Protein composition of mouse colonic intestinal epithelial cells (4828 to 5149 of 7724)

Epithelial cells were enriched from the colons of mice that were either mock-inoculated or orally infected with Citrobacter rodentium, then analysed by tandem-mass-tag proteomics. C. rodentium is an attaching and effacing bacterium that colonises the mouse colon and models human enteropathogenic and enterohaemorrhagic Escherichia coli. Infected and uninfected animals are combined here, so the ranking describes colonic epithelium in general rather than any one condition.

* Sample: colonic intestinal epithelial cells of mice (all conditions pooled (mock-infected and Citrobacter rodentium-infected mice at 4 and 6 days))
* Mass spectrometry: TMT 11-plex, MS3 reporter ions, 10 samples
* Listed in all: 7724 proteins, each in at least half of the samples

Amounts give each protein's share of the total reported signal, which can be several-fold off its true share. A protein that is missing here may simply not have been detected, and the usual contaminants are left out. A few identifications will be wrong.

Q8R3Y5 (Uncharacterized protein C19orf47 homolog): 37 ppm; Adck2 (Uncharacterized aarF domain-containing protein kinase 2): 37 ppm; Smyd2 (N-lysine methyltransferase SMYD2): 37 ppm; Znf106 (Zinc finger protein 106): 37 ppm; Zcchc17 (Zinc finger CCHC domain-containing protein 17): 37 ppm; Reep4 (Receptor expression-enhancing protein 4): 37 ppm; Psmf1 (Proteasome inhibitor PI31 subunit): 37 ppm; Mapk7 (Mitogen-activated protein kinase 7): 37 ppm; Tpk1 (Thiamine pyrophosphokinase 1): 37 ppm; Epn1 (Epsin-1): 37 ppm.
Cnot9 (CCR4-NOT transcription complex subunit 9): 37 ppm; Tmco1 (Calcium load-activated calcium channel): 37 ppm; Myo1g (Unconventional myosin-Ig): 37 ppm; Thg1l (Probable tRNA(His) guanylyltransferase): 37 ppm; Jarid2 (Protein Jumonji): 37 ppm; Dynlt1 (Dynein light chain Tctex-type 1): 37 ppm; Map3k2 (Mitogen-activated protein kinase kinase kinase 2): 37 ppm; Slc5a9 (Sodium/glucose cotransporter 4): 37 ppm, found in 9 of 10; Stx6 (Syntaxin-6): 37 ppm; Tmem62 (Transmembrane protein 62): 36 ppm.
Gramd2b (GRAM domain-containing protein 2B): 36 ppm; Ranbp9 (Ran-binding protein 9): 36 ppm; Sephs2 (Selenide, water dikinase 2): 36 ppm; Sumf2 (Inactive C-alpha-formylglycine-generating enzyme 2): 36 ppm; Rnf214 (RING finger protein 214): 36 ppm; Tent4b (Terminal nucleotidyltransferase 4B): 36 ppm; P06330 (Ig heavy chain V region AC38 205.12): 36 ppm; Arih2 (E3 ubiquitin-protein ligase ARIH2): 36 ppm; Slc20a1 (Sodium-dependent phosphate transporter 1): 36 ppm; Cldn8 (Claudin-8): 36 ppm.
Eif2b5 (Translation initiation factor eIF2B subunit epsilon): 36 ppm; Tbc1d20 (TBC1 domain family member 20): 36 ppm; Rab3ip (Rab-3A-interacting protein): 36 ppm; Cldn4 (Claudin-4): 36 ppm; Ubn2 (Ubinuclein-2): 36 ppm; Polr2i (DNA-directed RNA polymerase II subunit RPB9): 36 ppm; Sytl4 (Synaptotagmin-like protein 4): 36 ppm; Pfdn1 (Prefoldin subunit 1): 36 ppm; Alg3 (Dol-P-Man:Man(5)GlcNAc(2)-PP-Dol alpha-1,3-mannosyltransferase): 36 ppm; Anp32b (Acidic leucine-rich nuclear phosphoprotein 32 family member B): 36 ppm.
Ect2 (Protein ECT2): 36 ppm; Ncbp2 (Nuclear cap-binding protein subunit 2): 36 ppm; Rrp36 (Ribosomal RNA processing protein 36 homolog): 36 ppm; Tvp23b (Golgi apparatus membrane protein TVP23 homolog B): 36 ppm; Polr1c (DNA-directed RNA polymerases I and III subunit RPAC1): 36 ppm; Itpkc (Inositol-trisphosphate 3-kinase C): 36 ppm; Ppp3ca (Protein phosphatase 3 catalytic subunit alpha): 36 ppm; Fam76a (Protein FAM76A): 36 ppm; Slc3a1 (Amino acid transporter heavy chain SLC3A1): 36 ppm; Polr2d (DNA-directed RNA polymerase II subunit RPB4): 36 ppm.
Ldb3 (LIM domain-binding protein 3): 36 ppm; Decr2 (Peroxisomal 2,4-dienoyl-CoA reductase [(3E)-enoyl-CoA-producing]): 36 ppm; Pfdn2 (Prefoldin subunit 2): 36 ppm; Rassf2 (Ras association domain-containing protein 2): 36 ppm; Hgh1 (Protein HGH1 homolog): 36 ppm; Tppp (Tubulin polymerization-promoting protein): 36 ppm; Gatd1 (Glutamine amidotransferase-like class 1 domain-containing protein 1): 36 ppm; Xylb (Xylulose kinase): 36 ppm; Ephb3 (Ephrin type-B receptor 3): 36 ppm; Reps1 (RalBP1-associated Eps domain-containing protein 1): 36 ppm.
Map4k3 (Mitogen-activated protein kinase kinase kinase kinase 3): 36 ppm; Aplp2 (Amyloid beta precursor like protein 2): 36 ppm; Ankrd40 (Ankyrin repeat domain-containing protein 40): 36 ppm; Gsdma (Gasdermin-A): 36 ppm; Lzic (Protein LZIC): 36 ppm; Pla2g4f (Cytosolic phospholipase A2 zeta): 36 ppm; Csnk1g1 (Casein kinase I isoform gamma-1): 36 ppm; Ahdc1 (Transcription factor Gibbin): 36 ppm; Csnk1g3 (Casein kinase I isoform gamma-3): 36 ppm; Ccny (Cyclin-Y): 36 ppm.
Znf639 (Zinc finger protein 639): 36 ppm; Rnf149 (E3 ubiquitin-protein ligase RNF149): 36 ppm; Znf280c (Zinc finger protein 280C): 35 ppm; Rpap1 (RNA polymerase II-associated protein 1): 35 ppm; Malt1 (Mucosa-associated lymphoid tissue lymphoma translocation protein 1 homolog): 35 ppm; Rprd1a (Regulation of nuclear pre-mRNA domain-containing protein 1A): 35 ppm; Gpn1 (GPN-loop GTPase 1): 35 ppm; Efemp2 (EGF-containing fibulin-like extracellular matrix protein 2): 35 ppm; Lsm14b (Protein LSM14 homolog B): 35 ppm; Enpp5 (Ectonucleotide pyrophosphatase/phosphodiesterase family member 5): 35 ppm.
C1s1 (Complement C1s-1 subcomponent): 35 ppm; P10404 (MLV-related proviral Env polyprotein): 35 ppm; Rras (Ras-related protein R-Ras): 35 ppm; Brf1 (Transcription factor IIIB 90 kDa subunit): 35 ppm; Ncapd3 (Condensin-2 complex subunit D3): 35 ppm; Epha1 (Ephrin type-A receptor 1): 35 ppm; Sumo1 (Small ubiquitin-related modifier 1): 35 ppm; Sgpp1 (Sphingosine-1-phosphate phosphatase 1): 35 ppm; Panx1 (Pannexin-1): 35 ppm; Psd3 (PH and SEC7 domain-containing protein 3): 35 ppm.
Qrich1 (Transcriptional regulator QRICH1): 35 ppm; Armc1 (Armadillo repeat-containing protein 1): 35 ppm; Mtpn (Myotrophin): 35 ppm; Cry1 (Cryptochrome-1): 35 ppm; Tmem65 (Transmembrane protein 65): 35 ppm; Eef1akmt2 (EEF1A lysine methyltransferase 2): 35 ppm; Mindy3 (Ubiquitin carboxyl-terminal hydrolase MINDY-3): 35 ppm; Arsb (Arylsulfatase B): 35 ppm; Bet1l (BET1-like protein): 35 ppm; Uevld (Ubiquitin-conjugating enzyme E2 variant 3): 35 ppm.
Taf5 (Transcription initiation factor TFIID subunit 5): 35 ppm; Eef1e1 (Eukaryotic translation elongation factor 1 epsilon-1): 35 ppm; Sowahc (Ankyrin repeat domain-containing protein SOWAHC): 35 ppm; Washc3 (WASH complex subunit 3): 35 ppm; Pxylp1 (2-phosphoxylose phosphatase 1): 35 ppm; Mpdu1 (Mannose-P-dolichol utilization defect 1 protein): 35 ppm; Ctc1 (CST complex subunit CTC1): 35 ppm; Trappc2l (Trafficking protein particle complex subunit 2-like protein): 35 ppm; Mgme1 (Mitochondrial genome maintenance exonuclease 1): 35 ppm; Ccnh (Cyclin-H): 35 ppm.
Pea15 (Astrocytic phosphoprotein PEA-15): 35 ppm; Rab17 (Ras-related protein Rab-17): 35 ppm; Fpgs (Folylpolyglutamate synthase, mitochondrial): 35 ppm; Marchf6 (E3 ubiquitin-protein ligase MARCHF6): 35 ppm; Nsa2 (Ribosome biogenesis protein NSA2 homolog): 35 ppm; Sp110 (Sp110 nuclear body protein): 35 ppm; Gba2 (Non-lysosomal glucosylceramidase): 35 ppm; Kctd5 (BTB/POZ domain-containing protein KCTD5): 35 ppm; Celf1 (CUGBP Elav-like family member 1): 35 ppm; Prxl2a (Peroxiredoxin-like 2A): 35 ppm.
Wipi2 (WD repeat domain phosphoinositide-interacting protein 2): 35 ppm; Pank3 (Pantothenate kinase 3): 35 ppm; Tars3 (Threonine--tRNA ligase 2, cytoplasmic): 35 ppm; Pfkfb4 (6-phosphofructo-2-kinase/fructose-2,6-bisphosphatase 4): 35 ppm; Nudt21 (Cleavage and polyadenylation specificity factor subunit 5): 35 ppm; Etv6 (Transcription factor ETV6): 35 ppm; Wars2 (Tryptophan--tRNA ligase, mitochondrial): 35 ppm; Dgkq (Diacylglycerol kinase theta): 35 ppm; Tanc1 (Protein TANC1): 35 ppm; Prkag2 (5'-AMP-activated protein kinase subunit gamma-2): 35 ppm.
Q9CYI0 (Protein Njmu-R1): 35 ppm; Rrp15 (RRP15-like protein): 35 ppm; Svil (Supervillin): 35 ppm; Vamp4 (Vesicle-associated membrane protein 4): 35 ppm; Sdc4 (Syndecan-4): 35 ppm; Mrpl57 (Large ribosomal subunit protein mL63): 35 ppm; Hycc1 (Hyccin): 35 ppm; Mrpl18 (Large ribosomal subunit protein uL18m): 34 ppm; Cit (Citron Rho-interacting kinase): 34 ppm; Abl1 (Tyrosine-protein kinase ABL1): 34 ppm.
Rbsn (Rabenosyn-5): 34 ppm; Fkbp1a (Peptidyl-prolyl cis-trans isomerase FKBP1A): 34 ppm; Emg1 (Ribosomal RNA small subunit methyltransferase NEP1): 34 ppm; Rtn3 (Reticulon-3): 34 ppm; Txnip (Thioredoxin-interacting protein): 34 ppm; Mphosph6 (M-phase phosphoprotein 6): 34 ppm; Grcc10 (Protein C10): 34 ppm; Rida (2-iminobutanoate/2-iminopropanoate deaminase): 34 ppm; Rbfox2 (RNA binding protein fox-1 homolog 2): 34 ppm; Bles03 (UPF0696 protein C11orf68 homolog): 34 ppm.
Tmub1 (Transmembrane and ubiquitin-like domain-containing protein 1): 34 ppm; Pnpla2 (Patatin-like phospholipase domain-containing protein 2): 34 ppm; Cdk4 (Cyclin-dependent kinase 4): 34 ppm; Slc35g1 (Solute carrier family 35 member G1): 34 ppm; Ints5 (Integrator complex subunit 5): 34 ppm; Chek2 (Serine/threonine-protein kinase Chk2): 34 ppm; Ubl3 (Ubiquitin-like protein 3): 34 ppm; Tdg (G/T mismatch-specific thymine DNA glycosylase): 34 ppm; Atg5 (Autophagy protein 5): 34 ppm; Nherf4 (Na(+)/H(+) exchange regulatory cofactor NHE-RF4): 34 ppm.
Synj2 (Synaptojanin-2): 34 ppm; Epn3 (Epsin-3): 34 ppm; Exoc6 (Exocyst complex component 6): 34 ppm; Chmp3 (Charged multivesicular body protein 3): 34 ppm; Wdr70 (WD repeat-containing protein 70): 34 ppm; Abca17 (ATP-binding cassette sub-family A member 17): 34 ppm; Extl2 (Exostosin-like 2): 34 ppm; Glrx2 (Glutaredoxin-2, mitochondrial): 34 ppm; Psat1 (Phosphoserine aminotransferase): 34 ppm; Rps27l (Small ribosomal subunit protein eS27-like): 34 ppm.
Fanci (Fanconi anemia group I protein homolog): 34 ppm; Rtkn (Rhotekin): 34 ppm; Dis3l (DIS3-like exonuclease 1): 34 ppm; Ash1l (Histone-lysine N-methyltransferase ASH1L): 34 ppm; Tmem120a (Transmembrane protein 120A): 34 ppm; Gas6 (Growth arrest-specific protein 6): 34 ppm; Nsun4 (5-cytosine rRNA methyltransferase NSUN4): 34 ppm; Ighmbp2 (DNA-binding protein SMUBP-2): 34 ppm; Chmp7 (Charged multivesicular body protein 7): 34 ppm; Med27 (Mediator of RNA polymerase II transcription subunit 27): 34 ppm.
Sgpp2 (Sphingosine-1-phosphate phosphatase 2): 34 ppm; Smg9 (Nonsense-mediated mRNA decay factor SMG9): 34 ppm; B3GNT2 (N-acetyllactosaminide beta-1,3-N-acetylglucosaminyltransferase 2): 34 ppm; Knop1 (Lysine-rich nucleolar protein 1): 34 ppm; Arl2 (ADP-ribosylation factor-like protein 2): 34 ppm; Rab3b (Ras-related protein Rab-3B): 34 ppm; Atrn (Attractin): 34 ppm; Tmco3 (Transmembrane and coiled-coil domain-containing protein 3): 34 ppm; Tpm2 (Tropomyosin beta chain): 34 ppm; Camk1 (Calcium/calmodulin-dependent protein kinase type 1): 34 ppm.
Elp5 (Elongator complex protein 5): 34 ppm; Smg5 (Nonsense-mediated mRNA decay factor SMG5): 34 ppm; Mtg1 (Mitochondrial ribosome-associated GTPase 1): 33 ppm; Med18 (Mediator of RNA polymerase II transcription subunit 18): 33 ppm; Tubal3 (Tubulin alpha chain-like 3): 33 ppm; Scamp3 (Secretory carrier-associated membrane protein 3): 33 ppm; N4bp2l2 (NEDD4-binding protein 2-like 2): 33 ppm; Suco (SUN domain-containing ossification factor): 33 ppm; Alg1 (Chitobiosyldiphosphodolichol beta-mannosyltransferase): 33 ppm; Ppp2cb (Serine/threonine-protein phosphatase 2A catalytic subunit beta isoform): 33 ppm.
Cavin2 (Caveolae-associated protein 2): 33 ppm; Mocos (Molybdenum cofactor sulfurase): 33 ppm; Ppp2r5c (Serine/threonine-protein phosphatase 2A 56 kDa regulatory subunit gamma isoform): 33 ppm; Cyba (Cytochrome b-245 light chain): 33 ppm; Lsm4 (U6 snRNA-associated Sm-like protein LSm4): 33 ppm; Pcbd1 (Pterin-4-alpha-carbinolamine dehydratase): 33 ppm; Ubfd1 (Ubiquitin domain-containing protein UBFD1): 33 ppm; Cpne1 (Copine-1): 33 ppm; Tor1b (Torsin-1B): 33 ppm; Plekhh1 (Pleckstrin homology domain-containing family H member 1): 33 ppm.
Ncald (Neurocalcin-delta): 33 ppm; Dclk1 (Serine/threonine-protein kinase DCLK1): 33 ppm; Snrpc (U1 small nuclear ribonucleoprotein C): 33 ppm; Marcksl1 (MARCKS-related protein): 33 ppm; Tmem97 (Sigma intracellular receptor 2): 33 ppm; Timm17b (Mitochondrial import inner membrane translocase subunit Tim17-B): 33 ppm; Nr3c2 (Mineralocorticoid receptor): 33 ppm; Tmtc2 (Protein O-mannosyl-transferase TMTC2): 33 ppm; Phf10 (PHD finger protein 10): 33 ppm; Apoa2 (Apolipoprotein A-II): 33 ppm.
Srsf7 (Serine/arginine-rich splicing factor 7): 33 ppm; Arb2a (Cotranscriptional regulator ARB2A): 33 ppm; Lrrc19 (Leucine-rich repeat-containing protein 19): 33 ppm; Fam107b (Protein FAM107B): 33 ppm; Morf4l1 (Mortality factor 4-like protein 1): 33 ppm; Mlst8 (Target of rapamycin complex subunit LST8): 33 ppm; Telo2 (Telomere length regulation protein TEL2 homolog): 33 ppm; Hgsnat (Heparan-alpha-glucosaminide N-acetyltransferase): 33 ppm; Mllt3 (Protein AF-9): 33 ppm; Tp53bp2 (Apoptosis-stimulating of p53 protein 2): 33 ppm.
Ncdn (Neurochondrin): 33 ppm; Slc25a25 (Mitochondrial adenyl nucleotide antiporter SLC25A25): 33 ppm; Adgre5 (Adhesion G protein-coupled receptor E5): 33 ppm; Gla (Alpha-galactosidase A): 33 ppm; Ambra1 (Activating molecule in BECN1-regulated autophagy protein 1): 33 ppm; Bap1 (Ubiquitin carboxyl-terminal hydrolase BAP1): 33 ppm; Tsc1 (Hamartin): 33 ppm; Snrnp27 (U4/U6.U5 small nuclear ribonucleoprotein 27 kDa protein): 33 ppm; Lyz2 (Lysozyme C-2): 33 ppm; Ghdc (GH3 domain-containing protein): 33 ppm.
Kansl3 (KAT8 regulatory NSL complex subunit 3): 33 ppm; Taf3 (Transcription initiation factor TFIID subunit 3): 33 ppm; Ofd1 (Centriole and centriolar satellite protein OFD1): 33 ppm; Fgd6 (FYVE, RhoGEF and PH domain-containing protein 6): 32 ppm; Sypl1 (Synaptophysin-like protein 1): 32 ppm; Slc44a3 (Choline transporter-like protein 3): 32 ppm; Kctd3 (BTB/POZ domain-containing protein KCTD3): 32 ppm; Nagpa (N-acetylglucosamine-1-phosphodiester alpha-N-acetylglucosaminidase): 32 ppm; Tnrc18 (Trinucleotide repeat-containing gene 18 protein): 32 ppm; Gosr2 (Golgi SNAP receptor complex member 2): 32 ppm.
Wipf2 (WAS/WASL-interacting protein family member 2): 32 ppm; Cenpe (Centromere-associated protein E): 32 ppm; Sar1a (Small COPII coat GTPase SAR1A): 32 ppm; Ndufaf6 (NADH dehydrogenase (ubiquinone) complex I, assembly factor 6): 32 ppm; Hdac4 (Histone deacetylase 4): 32 ppm; Wdr24 (GATOR2 complex protein WDR24): 32 ppm; Mga (MAX gene-associated protein): 32 ppm; Olfm4 (Olfactomedin-4): 32 ppm; Dnlz (DNL-type zinc finger protein): 32 ppm; Zng1 (Zinc-regulated GTPase metalloprotein activator 1): 32 ppm.
Hoxa13 (Homeobox protein Hox-A13): 32 ppm; Hdac10 (Polyamine deacetylase HDAC10): 32 ppm; Atf2 (Cyclic AMP-dependent transcription factor ATF-2): 32 ppm; Atp11c (Phospholipid-transporting ATPase 11C): 32 ppm; Gsdmc4 (Gasdermin-C4): 32 ppm; Rnaseh2a (Ribonuclease H2 subunit A): 32 ppm; Tmem11 (Transmembrane protein 11, mitochondrial): 32 ppm; Yrdc (Threonylcarbamoyl-AMP synthase): 32 ppm; Sh2b1 (SH2B adapter protein 1): 32 ppm; Hmmr (Hyaluronan mediated motility receptor): 32 ppm.
Mcl1 (Induced myeloid leukemia cell differentiation protein Mcl-1 homolog): 32 ppm; Osbpl10 (Oxysterol-binding protein-related protein 10): 32 ppm; Lgals8 (Galectin-8): 32 ppm; Prkcz (Protein kinase C zeta type): 32 ppm; Timm8b (Mitochondrial import inner membrane translocase subunit Tim8 B): 32 ppm; Liph (Lipase member H): 32 ppm; Acot4 (Peroxisomal succinyl-coenzyme A thioesterase): 32 ppm; Ppp1r13b (Apoptosis-stimulating of p53 protein 1): 32 ppm; Patl1 (Protein PAT1 homolog 1): 32 ppm; Tifa (TRAF-interacting protein with FHA domain-containing protein A): 32 ppm.
Rnf141 (RING finger protein 141): 32 ppm; Trir (Telomerase RNA component interacting RNase): 32 ppm; Cnot4 (CCR4-NOT transcription complex subunit 4): 32 ppm; Slc12a9 (Solute carrier family 12 member 9): 32 ppm; Serpina1d (Alpha-1-antitrypsin 1-4): 32 ppm; Tmprss2 (Transmembrane protease serine 2): 32 ppm; Clec2h (C-type lectin domain family 2 member H): 32 ppm; Mttp (Microsomal triglyceride transfer protein large subunit): 32 ppm; Gorab (RAB6-interacting golgin): 32 ppm; Papolg (Poly(A) polymerase gamma): 32 ppm.
Psme3ip1 (PSME3-interacting protein): 32 ppm; Rab3a (Ras-related protein Rab-3A): 32 ppm; Tomm40l (Mitochondrial import receptor subunit TOM40B): 32 ppm; Ccdc85c (Coiled-coil domain-containing protein 85C): 32 ppm; Trim65 (E3 ubiquitin-protein ligase TRIM65): 32 ppm; Fhit (Bis(5'-adenosyl)-triphosphatase): 32 ppm; Wdr20 (WD repeat-containing protein 20): 32 ppm; Prr15l (Proline-rich protein 15-like protein): 32 ppm; Wdr81 (WD repeat-containing protein 81): 32 ppm; Orc2 (Origin recognition complex subunit 2): 32 ppm.
Ndst1 (Bifunctional heparan sulfate N-deacetylase/N-sulfotransferase 1): 32 ppm; Arhgap42 (Rho GTPase-activating protein 42): 32 ppm; Braf (Serine/threonine-protein kinase B-raf): 32 ppm; Cnot11 (CCR4-NOT transcription complex subunit 11): 32 ppm; Sult2b1 (Sulfotransferase 2B1): 32 ppm; Trpm6 (Transient receptor potential cation channel subfamily M member 6): 32 ppm; Ndufaf3 (NADH dehydrogenase [ubiquinone] 1 alpha subcomplex assembly factor 3): 32 ppm; Kras (GTPase KRas): 32 ppm; Zyg11b (Protein zyg-11 homolog B): 32 ppm; Cnn3 (Calponin-3): 32 ppm.
Fastkd1 (FAST kinase domain-containing protein 1, mitochondrial): 32 ppm; Slc30a6 (Zinc transporter 6): 32 ppm; Dgat1 (Diacylglycerol O-acyltransferase 1): 32 ppm; Miga2 (Mitoguardin 2): 32 ppm; Lsm7 (U6 snRNA-associated Sm-like protein LSm7): 32 ppm; Fsaf1 (40S small subunit processome assembly factor 1): 32 ppm; Asrgl1 (Isoaspartyl peptidase/L-asparaginase): 32 ppm; Smim24 (Small integral membrane protein 24): 32 ppm; Ntan1 (Protein N-terminal asparagine amidohydrolase): 32 ppm; Paip1 (Polyadenylate-binding protein-interacting protein 1): 32 ppm.
Map2k5 (Dual specificity mitogen-activated protein kinase kinase 5): 32 ppm; Ca13 (Carbonic anhydrase 13): 32 ppm.